Danio rerio tfcp2 (Alpha-globin transcription factor CP2 isoform X3) [A0A8M1Q1I0]

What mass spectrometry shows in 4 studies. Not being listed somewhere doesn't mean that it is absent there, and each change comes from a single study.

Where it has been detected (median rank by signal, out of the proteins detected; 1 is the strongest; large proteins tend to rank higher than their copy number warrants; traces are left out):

larval trunk — #2900 of 5700 (1 study)
liver — #3400 of 5200 (1 study)
PAC2 cells — #3900 of 6400 (1 study)
embryo — #4300 of 7700 (1 study)

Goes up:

zebrafish PAC2 embryonic cell line cultured cells | day 28 (late stationary phase) vs day 4 (early exponential phase) | 1.6x (n=3)